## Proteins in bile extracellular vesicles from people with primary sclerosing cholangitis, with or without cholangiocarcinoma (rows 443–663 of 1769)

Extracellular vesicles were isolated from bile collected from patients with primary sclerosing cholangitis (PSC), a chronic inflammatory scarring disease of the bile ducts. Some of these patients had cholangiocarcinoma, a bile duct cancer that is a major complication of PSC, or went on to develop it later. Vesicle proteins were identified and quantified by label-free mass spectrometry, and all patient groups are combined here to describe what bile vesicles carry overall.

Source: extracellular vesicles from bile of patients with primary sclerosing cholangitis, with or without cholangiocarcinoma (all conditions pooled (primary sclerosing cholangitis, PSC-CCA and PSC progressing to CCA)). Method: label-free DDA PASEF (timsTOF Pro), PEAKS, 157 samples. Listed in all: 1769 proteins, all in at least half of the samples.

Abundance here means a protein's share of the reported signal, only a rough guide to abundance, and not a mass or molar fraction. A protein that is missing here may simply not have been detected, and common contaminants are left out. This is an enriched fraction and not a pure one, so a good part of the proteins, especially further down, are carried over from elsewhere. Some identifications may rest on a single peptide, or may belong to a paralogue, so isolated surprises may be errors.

ALOX5 (Polyunsaturated fatty acid 5-lipoxygenase) — 0.016%, seen in 150 of 157, known location: cytoplasm and nucleus
GOLM2 (Protein GOLM2) — 0.016%, seen in 155 of 157, known location: membrane
ABCD3 (ATP-binding cassette sub-family D member 3) — 0.016%, seen in 150 of 157, known location: peroxisome
IGKV3-7 (Probable non-functional immunoglobulin kappa variable 3-7) — 0.016%, seen in 129 of 157, known location: secreted and cell membrane
MUC1 (Mucin-1) — 0.016%, seen in 132 of 157, known location: apical cell membrane and secreted
PFN1 (Profilin-1) — 0.016%, seen in 152 of 157, known location: cytoplasm and cytoskeleton
ITIH4 (Inter-alpha-trypsin inhibitor heavy chain H4) — 0.016%, seen in 150 of 157, known location: secreted
ATP6V1B2 (V-type proton ATPase subunit B, brain isoform) — 0.016%, seen in 155 of 157, known location: apical cell membrane and melanosome
ELANE (Neutrophil elastase) — 0.016%, seen in 136 of 157, known location: cytoplasmic vesicle and phagosome
ITGA6 (Integrin alpha-6) — 0.016%, seen in 145 of 157, known location: cell membrane
NCLN (BOS complex subunit NCLN) — 0.015%, known location: endoplasmic reticulum
SF3B1 (Splicing factor 3B subunit 1) — 0.015%, seen in 153 of 157, known location: nucleus
HPX (Hemopexin) — 0.015%, seen in 144 of 157, known location: secreted
CLPS (Colipase) — 0.015%, seen in 148 of 157, known location: secreted
PSMC5 (26S proteasome regulatory subunit 8) — 0.015%, seen in 153 of 157, known location: cytoplasm and nucleus
PSMD11 (26S proteasome non-ATPase regulatory subunit 11) — 0.015%, seen in 155 of 157, known location: nucleus and cytoplasm
COX4I1 (Cytochrome c oxidase subunit 4 isoform 1, mitochondrial) — 0.015%, seen in 133 of 157, known location: mitochondrion
TMEM43 (Transmembrane protein 43) — 0.015%, seen in 148 of 157, known location: endoplasmic reticulum and nucleus
FCN3 (Ficolin-3) — 0.015%, seen in 152 of 157, known location: secreted
ACO2 (Aconitate hydratase, mitochondrial) — 0.015%, seen in 145 of 157, known location: mitochondrion
MTCH1 (Mitochondrial carrier homolog 1) — 0.015%, seen in 149 of 157, known location: mitochondrion
FERMT3 (Fermitin family homolog 3) — 0.015%, seen in 154 of 157, known location: cell projection and podosome
DNM2 (Dynamin-2) — 0.015%, seen in 155 of 157, known location: cytoplasm and cytoskeleton
PNLIPRP1 (Inactive pancreatic lipase-related protein 1) — 0.015%, seen in 156 of 157, known location: secreted
XPO1 (Exportin-1) — 0.015%, seen in 143 of 157, known location: cytoplasm and nucleus
SLC26A3 (Chloride anion exchanger) — 0.015%, seen in 152 of 157, known location: apical cell membrane and membrane
BLVRB (Flavin reductase (NADPH)) — 0.015%, seen in 150 of 157, known location: cytoplasm
RPL7 (Large ribosomal subunit protein uL30) — 0.015%, seen in 147 of 157, known location: cytoplasm
HSPA4 (Heat shock 70 kDa protein 4) — 0.015%, seen in 149 of 157, known location: cytoplasm
MNDA (Myeloid cell nuclear differentiation antigen) — 0.015%, seen in 147 of 157, known location: nucleus and cytoplasm
VDAC2 (Non-selective voltage-gated ion channel VDAC2) — 0.015%, seen in 139 of 157, known location: mitochondrion and membrane
PKLR (Pyruvate kinase PKLR) — 0.015%, seen in 137 of 157
SEC63 (Translocation protein SEC63 homolog) — 0.015%, seen in 154 of 157, known location: endoplasmic reticulum
PLS1 (Plastin-1) — 0.015%, known location: cytoplasm and cell projection
CAP1 (Adenylyl cyclase-associated protein 1) — 0.015%, seen in 150 of 157, known location: cell membrane
C6 (Complement component C6) — 0.015%, seen in 153 of 157, known location: secreted and target cell membrane
RAB27A (Ras-related protein Rab-27A) — 0.015%, seen in 154 of 157, known location: membrane and melanosome
SYPL1 (Synaptophysin-like protein 1) — 0.015%, seen in 145 of 157, known location: cytoplasmic vesicle membrane and melanosome
PFAS (Phosphoribosylformylglycinamidine synthase) — 0.015%, seen in 156 of 157, known location: cytoplasm
AP1M2 (AP-1 complex subunit mu-2) — 0.015%, seen in 156 of 157, known location: Golgi and cytoplasmic vesicle
GLG1 (Golgi apparatus protein 1) — 0.015%, seen in 149 of 157, known location: Golgi and cytoplasm
EPS8L2 (Epidermal growth factor receptor kinase substrate 8-like protein 2) — 0.015%, seen in 151 of 157, known location: cytoplasm and cell projection
EHD1 (EH domain-containing protein 1) — 0.015%, seen in 153 of 157, known location: recycling endosome membrane and early endosome membrane
TST (Thiosulfate sulfurtransferase) — 0.015%, seen in 147 of 157, known location: mitochondrion
EIF3L (Eukaryotic translation initiation factor 3 subunit L) — 0.014%, seen in 156 of 157, known location: cytoplasm
EPS8L3 (Epidermal growth factor receptor kinase substrate 8-like protein 3) — 0.014%, seen in 154 of 157, known location: cytoplasm
TM9SF1 (Transmembrane 9 superfamily member 1) — 0.014%, known location: lysosome and cytoplasmic vesicle
ADGRG6 (Adhesion G-protein coupled receptor G6) — 0.014%, seen in 146 of 157, known location: cell membrane
ATP2C1 (Calcium-transporting ATPase type 2C member 1) — 0.014%, seen in 149 of 157, known location: Golgi
RNF123 (E3 ubiquitin-protein ligase RNF123) — 0.014%, seen in 150 of 157, known location: cytoplasm
NANS (N-acetylneuraminate-9-phosphate synthase) — 0.014%, seen in 142 of 157
RPL26 (Large ribosomal subunit protein uL24) — 0.014%, seen in 152 of 157, known location: cytoplasm
TMED10 (Transmembrane emp24 domain-containing protein 10) — 0.014%, seen in 150 of 157, known location: endoplasmic reticulum and Golgi
ALDH9A1 (4-trimethylaminobutyraldehyde dehydrogenase) — 0.014%, seen in 149 of 157, known location: cytoplasm and cytosol
SDHA (Succinate dehydrogenase [ubiquinone] flavoprotein subunit, mitochondrial) — 0.014%, seen in 149 of 157, known location: mitochondrion
MCU (Calcium uniporter protein, mitochondrial) — 0.014%, seen in 152 of 157, known location: mitochondrion
ERLIN2 (Erlin-2) — 0.014%, seen in 142 of 157, known location: endoplasmic reticulum
GALNT4 (Polypeptide N-acetylgalactosaminyltransferase 4) — 0.014%, seen in 151 of 157, known location: Golgi
PSMD13 (26S proteasome non-ATPase regulatory subunit 13) — 0.014%, seen in 150 of 157
APOL1 (Apolipoprotein L1) — 0.014%, seen in 152 of 157, known location: secreted
CD44 (CD44 antigen) — 0.014%, seen in 152 of 157, known location: cell membrane and cell projection
SUCLG2 (Succinate--CoA ligase [GDP-forming] subunit beta, mitochondrial) — 0.014%, seen in 156 of 157, known location: mitochondrion
JUP (Junction plakoglobin) — 0.014%, seen in 145 of 157, known location: cell junction and adherens junction
HSPG2 (Basement membrane-specific heparan sulfate proteoglycan core protein) — 0.014%, seen in 156 of 157, known location: secreted and extracellular space
ILF3 (Interleukin enhancer-binding factor 3) — 0.013%, seen in 155 of 157, known location: nucleus and nucleolus
AGT (Angiotensinogen) — 0.013%, seen in 149 of 157, known location: secreted
EFTUD2 (116 kDa U5 small nuclear ribonucleoprotein component) — 0.013%, seen in 148 of 157, known location: nucleus
TREH (Trehalase) — 0.013%, seen in 155 of 157, known location: cell membrane
PRPF8 (Pre-mRNA-processing-splicing factor 8) — 0.013%, seen in 151 of 157, known location: nucleus
ECH1 (Delta(3,5)-Delta(2,4)-dienoyl-CoA isomerase, mitochondrial) — 0.013%, seen in 156 of 157, known location: mitochondrion and peroxisome
SLC25A1 (Tricarboxylate transport protein, mitochondrial) — 0.013%, seen in 142 of 157, known location: mitochondrion
CPM (Carboxypeptidase M) — 0.013%, seen in 156 of 157, known location: cell membrane
HNRNPU (Heterogeneous nuclear ribonucleoprotein U) — 0.013%, seen in 151 of 157, known location: nucleus and chromosome
PSME2 (Proteasome activator complex subunit 2) — 0.013%, seen in 147 of 157
CD47 (Leukocyte surface antigen CD47) — 0.013%, seen in 148 of 157, known location: cell membrane
CCAR2 (Cell cycle and apoptosis regulator protein 2) — 0.013%, seen in 153 of 157, known location: nucleus and cytoplasm
NOP56 (Nucleolar protein 56) — 0.013%, seen in 152 of 157, known location: nucleus and nucleolus
VDAC3 (Non-selective voltage-gated ion channel VDAC3) — 0.013%, seen in 150 of 157, known location: mitochondrion and membrane
RAB7A (Ras-related protein Rab-7a) — 0.013%, seen in 144 of 157, known location: cytoplasmic vesicle and phagosome membrane
GPX2 (Glutathione peroxidase 2) — 0.013%, seen in 151 of 157, known location: cytoplasm and cytosol
CTNNB1 (Catenin beta-1) — 0.013%, seen in 151 of 157, known location: cytoplasm and nucleus
RPL18A (Large ribosomal subunit protein eL20) — 0.013%, seen in 148 of 157, known location: cytoplasm
ATP2B1 (Plasma membrane calcium-transporting ATPase 1) — 0.013%, seen in 155 of 157, known location: cell membrane and basolateral cell membrane
PSMB7 (Proteasome subunit beta type-7) — 0.013%, seen in 153 of 157, known location: cytoplasm and nucleus
PDXDC1 (Pyridoxal-dependent decarboxylase domain-containing protein 1) — 0.013%, seen in 154 of 157
PAFAH1B1 (Platelet-activating factor acetylhydrolase IB subunit beta) — 0.013%, seen in 153 of 157, known location: cytoplasm and cytoskeleton
MASP1 (Mannan-binding lectin serine protease 1) — 0.013%, seen in 155 of 157, known location: secreted
SDCBP2 (Syntenin-2) — 0.013%, seen in 151 of 157, known location: cytoplasm and nucleus
RPL4 (Large ribosomal subunit protein uL4) — 0.013%, seen in 141 of 157, known location: cytoplasm
GC (Vitamin D-binding protein) — 0.013%, seen in 153 of 157, known location: secreted
PSMB1 (Proteasome subunit beta type-1) — 0.012%, seen in 148 of 157, known location: cytoplasm and nucleus
NDUFS2 (NADH dehydrogenase [ubiquinone] iron-sulfur protein 2, mitochondrial) — 0.012%, seen in 142 of 157, known location: mitochondrion
DSG2 (Desmoglein-2) — 0.012%, seen in 155 of 157, known location: cell membrane and cell junction
PSMA3 (Proteasome subunit alpha type-3) — 0.012%, seen in 145 of 157, known location: cytoplasm and nucleus
RPLP0 (Large ribosomal subunit protein uL10) — 0.012%, known location: nucleus and cytoplasm
PNLIPRP2 (Pancreatic lipase-related protein 2) — 0.012%, seen in 141 of 157, known location: secreted and zymogen granule membrane
RACK1 (Small ribosomal subunit protein RACK1) — 0.012%, seen in 143 of 157, known location: cell membrane and cytoplasm
FRK (Tyrosine-protein kinase FRK) — 0.012%, known location: cytoplasm and nucleus
LGALS3 (Galectin-3) — 0.012%, seen in 155 of 157, known location: cytoplasm and nucleus
PLPP2 (Phospholipid phosphatase 2) — 0.012%, seen in 136 of 157, known location: membrane and cell membrane
UGGT1 (UDP-glucose:glycoprotein glucosyltransferase 1) — 0.012%, seen in 143 of 157, known location: endoplasmic reticulum
ETFDH (Electron transfer flavoprotein-ubiquinone oxidoreductase, mitochondrial) — 0.012%, seen in 153 of 157, known location: mitochondrion
NIBAN2 (Protein Niban 2) — 0.012%, seen in 147 of 157, known location: cytoplasm and cytosol
NDUFA9 (NADH dehydrogenase [ubiquinone] 1 alpha subcomplex subunit 9, mitochondrial) — 0.012%, seen in 154 of 157, known location: mitochondrion
PDZK1 (Na(+)/H(+) exchange regulatory cofactor NHE-RF3) — 0.012%, seen in 150 of 157, known location: membrane and cell membrane
GGCT (Gamma-glutamylcyclotransferase) — 0.012%
ATP5PO (ATP synthase peripheral stalk subunit OSCP, mitochondrial) — 0.012%, seen in 150 of 157, known location: mitochondrion
ADH4 (All-trans-retinol dehydrogenase [NAD(+)] ADH4) — 0.012%, seen in 153 of 157, known location: cytoplasm
RAB11B (Ras-related protein Rab-11B) — 0.012%, seen in 147 of 157, known location: recycling endosome membrane and cytoplasmic vesicle
LSS (Lanosterol synthase) — 0.012%, seen in 148 of 157, known location: endoplasmic reticulum
MGAM (Maltase-glucoamylase) — 0.012%, seen in 149 of 157, known location: apical cell membrane
HSPA9 (Stress-70 protein, mitochondrial) — 0.012%, seen in 142 of 157, known location: mitochondrion and nucleus
CAPN2 (Calpain-2 catalytic subunit) — 0.012%, seen in 146 of 157, known location: cytoplasm and cell membrane
SLC25A4 (ADP/ATP translocase 1) — 0.012%, seen in 153 of 157, known location: mitochondrion and membrane
SQOR (Sulfide:quinone oxidoreductase, mitochondrial) — 0.012%, seen in 146 of 157, known location: mitochondrion
CKMT1A (Creatine kinase U-type, mitochondrial) — 0.012%, seen in 146 of 157, known location: mitochondrion
SLC25A13 (Electrogenic aspartate/glutamate antiporter SLC25A13, mitochondrial) — 0.012%, seen in 137 of 157, known location: mitochondrion
AP2B1 (AP-2 complex subunit beta) — 0.012%, seen in 149 of 157, known location: cell membrane and membrane
RAN (GTP-binding nuclear protein Ran) — 0.012%, seen in 147 of 157, known location: nucleus and cytoplasm
TBXAS1 (Thromboxane-A synthase) — 0.012%, seen in 152 of 157, known location: endoplasmic reticulum
SLC1A5 (Neutral amino acid transporter B(0)) — 0.012%, seen in 150 of 157, known location: cell membrane and melanosome
NDUFC2 (NADH dehydrogenase [ubiquinone] 1 subunit C2) — 0.012%, seen in 148 of 157, known location: mitochondrion
SLC25A20 (Mitochondrial carnitine/acylcarnitine carrier protein) — 0.012%, seen in 149 of 157, known location: mitochondrion
SIRPB1 (Signal-regulatory protein beta-1 isoform 3) — 0.011%, seen in 147 of 157, known location: membrane
XRCC5 (X-ray repair cross-complementing protein 5) — 0.011%, seen in 153 of 157, known location: nucleus and nucleolus
AK1 (Adenylate kinase isoenzyme 1) — 0.011%, seen in 142 of 157, known location: cytoplasm
PFKM (ATP-dependent 6-phosphofructokinase, muscle type) — 0.011%, seen in 156 of 157, known location: cytoplasm
SAMM50 (Sorting and assembly machinery component 50 homolog) — 0.011%, seen in 146 of 157, known location: mitochondrion and cytoplasm
LAP3 (Cytosol aminopeptidase) — 0.011%, known location: cytoplasm
APOO (MICOS complex subunit MIC26) — 0.011%, seen in 156 of 157, known location: mitochondrion and secreted
PLD1 (Phospholipase D1) — 0.011%, seen in 152 of 157, known location: cytoplasm and perinuclear region
CAPNS1 (Calpain small subunit 1) — 0.011%, seen in 155 of 157, known location: cytoplasm and cell membrane
TFR2 (Transferrin receptor protein 2) — 0.011%, seen in 154 of 157, known location: cell membrane and cytoplasm
PSMC3 (26S proteasome regulatory subunit 6A) — 0.011%, seen in 156 of 157, known location: cytoplasm and nucleus
IGHV4-34 (Immunoglobulin heavy variable 4-34) — 0.011%, seen in 137 of 157, known location: secreted and cell membrane
EIF3C (Eukaryotic translation initiation factor 3 subunit C) — 0.011%, seen in 155 of 157, known location: cytoplasm
TSPAN8 (Tetraspanin-8) — 0.011%, seen in 143 of 157, known location: cell membrane
OGDH (2-oxoglutarate dehydrogenase complex component E1) — 0.011%, seen in 147 of 157, known location: mitochondrion and nucleus
BCAP31 (B-cell receptor-associated protein 31) — 0.011%, seen in 148 of 157, known location: endoplasmic reticulum
RPS3A (Small ribosomal subunit protein eS1) — 0.011%, seen in 153 of 157, known location: cytoplasm and nucleus
ACTN4 (Alpha-actinin-4) — 0.011%, seen in 151 of 157, known location: nucleus and cytoplasm
BPI (Bactericidal permeability-increasing protein) — 0.011%, seen in 146 of 157, known location: secreted and cytoplasmic granule membrane
ESYT1 (Extended synaptotagmin-1) — 0.011%, seen in 148 of 157, known location: endoplasmic reticulum and cell membrane
ATP6V0D1 (V-type proton ATPase subunit d 1) — 0.011%, seen in 149 of 157, known location: membrane and lysosome
DIAPH1 (Protein diaphanous homolog 1) — 0.011%, seen in 155 of 157, known location: cell membrane and cell projection
COX5B (Cytochrome c oxidase subunit 5B, mitochondrial) — 0.011%, seen in 142 of 157, known location: mitochondrion
ITGB4 (Integrin beta-4) — 0.011%, seen in 148 of 157, known location: cell membrane and cell junction
MYH11 (Myosin-11) — 0.011%, seen in 153 of 157, known location: melanosome
HPN (Serine protease hepsin) — 0.011%, seen in 146 of 157, known location: cell membrane and apical cell membrane
EIF3F (Eukaryotic translation initiation factor 3 subunit F) — 0.011%, seen in 156 of 157, known location: cytoplasm
TXNDC5 (Thioredoxin domain-containing protein 5) — 0.011%, seen in 150 of 157, known location: endoplasmic reticulum
F10 (Coagulation factor X) — 0.011%, seen in 156 of 157, known location: secreted
PLXNB2 (Plexin-B2) — 0.011%, seen in 152 of 157, known location: cell membrane
APC (Adenomatous polyposis coli protein) — 0.011%, seen in 146 of 157, known location: cell junction and adherens junction
BDH1 (D-beta-hydroxybutyrate dehydrogenase, mitochondrial) — 0.011%, seen in 150 of 157, known location: mitochondrion
ERGIC1 (Endoplasmic reticulum-Golgi intermediate compartment protein 1) — 0.011%, seen in 149 of 157, known location: endoplasmic reticulum and Golgi
CPT2 (Carnitine O-palmitoyltransferase 2, mitochondrial) — 0.011%, seen in 150 of 157, known location: mitochondrion
VPS13C (Intermembrane lipid transfer protein VPS13C) — 0.011%, seen in 151 of 157, known location: mitochondrion and lipid droplet
CAPN6 (Calpain-6) — 0.011%, seen in 145 of 157, known location: cytoplasm and perinuclear region
NCL (Nucleolin) — 0.011%, seen in 149 of 157, known location: nucleus and nucleolus
ATP5PD (ATP synthase peripheral stalk subunit d, mitochondrial) — 0.011%, seen in 150 of 157, known location: mitochondrion
PSMB5 (Proteasome subunit beta type-5) — 0.011%, seen in 148 of 157, known location: cytoplasm and nucleus
CD59 (CD59 glycoprotein) — 0.011%, seen in 126 of 157, known location: cell membrane and secreted
ALAD (Delta-aminolevulinic acid dehydratase) — 0.011%, seen in 150 of 157, known location: cytoplasm and cytosol
TBL2 (Transducin beta-like protein 2) — 0.011%, seen in 156 of 157
CEMIP2 (Cell surface hyaluronidase CEMIP2) — 0.011%, seen in 150 of 157, known location: cell membrane
CUZD1 (CUB and zona pellucida-like domain-containing protein 1) — 0.011%, seen in 148 of 157, known location: zymogen granule membrane
NDUFB10 (NADH dehydrogenase [ubiquinone] 1 beta subcomplex subunit 10) — 0.011%, seen in 145 of 157, known location: mitochondrion
SLC4A4 (Electrogenic sodium bicarbonate cotransporter 1) — 0.011%, seen in 139 of 157, known location: basolateral cell membrane and cell membrane
CDH1 (Cadherin-1) — 0.011%, seen in 149 of 157, known location: cell junction and adherens junction
ITPR2 (Inositol 1,4,5-trisphosphate-gated calcium channel ITPR2) — 0.011%, seen in 154 of 157, known location: endoplasmic reticulum and cytoplasmic vesicle
ASCC3 (Activating signal cointegrator 1 complex subunit 3) — 0.011%, seen in 151 of 157, known location: nucleus and cytoplasm
ATIC (Bifunctional purine biosynthesis protein ATIC) — 0.011%, seen in 143 of 157, known location: cytoplasm and cytosol
ABCG8 (ATP-binding cassette sub-family G member 8) — 0.011%, seen in 152 of 157, known location: cell membrane and apical cell membrane
HDLBP (Vigilin) — 0.011%, seen in 143 of 157, known location: cytoplasm and nucleus
SMC1A (Structural maintenance of chromosomes protein 1A) — 0.011%, seen in 156 of 157, known location: nucleus and chromosome
FAM120A (Constitutive coactivator of PPAR-gamma-like protein 1) — 0.01%, seen in 146 of 157, known location: cytoplasm and cell membrane
RPL14 (Large ribosomal subunit protein eL14) — 0.01%, seen in 147 of 157, known location: cytoplasm
MOGS (Mannosyl-oligosaccharide glucosidase) — 0.01%, seen in 154 of 157, known location: endoplasmic reticulum
NDUFA13 (NADH dehydrogenase [ubiquinone] 1 alpha subcomplex subunit 13) — 0.01%, seen in 144 of 157, known location: mitochondrion and nucleus
FAM3D (Protein FAM3D) — 0.01%, seen in 135 of 157, known location: secreted
GALNT12 (Polypeptide N-acetylgalactosaminyltransferase 12) — 0.01%, seen in 156 of 157, known location: Golgi
ACADS (Short-chain specific acyl-CoA dehydrogenase, mitochondrial) — 0.01%, seen in 156 of 157, known location: mitochondrion
ARPC4 (Actin-related protein 2/3 complex subunit 4) — 0.01%, seen in 130 of 157, known location: cytoplasm and cytoskeleton
ASAH1 (Acid ceramidase) — 0.01%, seen in 152 of 157, known location: lysosome and secreted
SERPINF2 (Alpha-2-antiplasmin) — 0.01%, seen in 152 of 157, known location: secreted
SEC61B (Protein transport protein Sec61 subunit beta) — 0.01%, seen in 151 of 157, known location: endoplasmic reticulum
SEC14L4 (SEC14-like protein 4) — 0.01%, seen in 153 of 157
SLC25A24 (Mitochondrial adenyl nucleotide antiporter SLC25A24) — 0.01%, seen in 141 of 157, known location: mitochondrion
SLC25A3 (Solute carrier family 25 member 3) — 0.01%, seen in 130 of 157, known location: mitochondrion
GDI1 (Rab GDP dissociation inhibitor alpha) — 0.01%, known location: cytoplasm and Golgi
DAP3 (Small ribosomal subunit protein mS29) — 0.01%, seen in 154 of 157, known location: mitochondrion
F2 (Prothrombin) — 0.01%, seen in 140 of 157, known location: secreted and extracellular space
KLKB1 (Plasma kallikrein) — 0.01%, seen in 142 of 157, known location: secreted
P4HB (Protein disulfide-isomerase) — 0.01%, seen in 156 of 157, known location: endoplasmic reticulum and melanosome
M6PR (Cation-dependent mannose-6-phosphate receptor) — 0.01%, known location: lysosome
PLSCR1 (Phospholipid scramblase 1) — 0.01%, seen in 141 of 157, known location: cell membrane and nucleus
APEH (Acylamino-acid-releasing enzyme) — 0.01%, seen in 140 of 157, known location: cytoplasm
MUC2 (Mucin-2) — 0.01%, seen in 154 of 157, known location: secreted
CAMP (Cathelicidin antimicrobial peptide) — 0.01%, seen in 131 of 157, known location: secreted and vesicle
IGLV1-47 (Immunoglobulin lambda variable 1-47) — 0.01%, seen in 146 of 157, known location: secreted and cell membrane
ABCB6 (ATP-binding cassette sub-family B member 6) — 0.01%, seen in 139 of 157, known location: cell membrane and mitochondrion
PTGR1 (Prostaglandin reductase 1) — 0.01%, seen in 147 of 157, known location: cytoplasm
GLS (Glutaminase kidney isoform, mitochondrial) — 0.01%, seen in 154 of 157, known location: mitochondrion and cytoplasm
CCT6A (T-complex protein 1 subunit zeta) — 0.0099%, seen in 134 of 157, known location: cytoplasm
UQCRC1 (Cytochrome b-c1 complex subunit 1, mitochondrial) — 0.0099%, seen in 149 of 157, known location: mitochondrion
RPS6 (Small ribosomal subunit protein eS6) — 0.0099%, seen in 147 of 157, known location: cytoplasm and nucleus
SLC2A3 (Solute carrier family 2, facilitated glucose transporter member 3) — 0.0098%, seen in 140 of 157, known location: cell membrane and perikaryon
MAGT1 (Dolichyl-diphosphooligosaccharide--protein glycosyltransferase subunit MAGT1) — 0.0098%, seen in 146 of 157, known location: cell membrane and endoplasmic reticulum
CPB1 (Carboxypeptidase B) — 0.0098%, seen in 143 of 157, known location: secreted and zymogen granule lumen
AP3D1 (AP-3 complex subunit delta-1) — 0.0097%, seen in 141 of 157, known location: cytoplasm and Golgi
CPD (Carboxypeptidase D) — 0.0097%, seen in 149 of 157, known location: cell membrane
GCA (Grancalcin) — 0.0097%, seen in 129 of 157, known location: cytoplasm and cytoplasmic granule membrane
CYP2S1 (Cytochrome P450 2S1) — 0.0097%, seen in 152 of 157, known location: endoplasmic reticulum and microsome membrane
IGKV3D-20 (Immunoglobulin kappa variable 3D-20) — 0.0097%, seen in 142 of 157, known location: secreted and cell membrane
RAB14 (Ras-related protein Rab-14) — 0.0097%, seen in 153 of 157, known location: recycling endosome and early endosome membrane
SURF4 (Surfeit locus protein 4) — 0.0096%, seen in 147 of 157, known location: endoplasmic reticulum and Golgi
COPG1 (Coatomer subunit gamma-1) — 0.0096%, seen in 144 of 157, known location: cytoplasm and Golgi
FTH1 (Ferritin heavy chain) — 0.0096%, seen in 153 of 157, known location: cytoplasm and lysosome
PRDX6 (Peroxiredoxin-6) — 0.0095%, seen in 149 of 157, known location: cytoplasm and lysosome
UBE2O ((E3-independent) E2 ubiquitin-conjugating enzyme) — 0.0095%, seen in 149 of 157, known location: cytoplasm and nucleus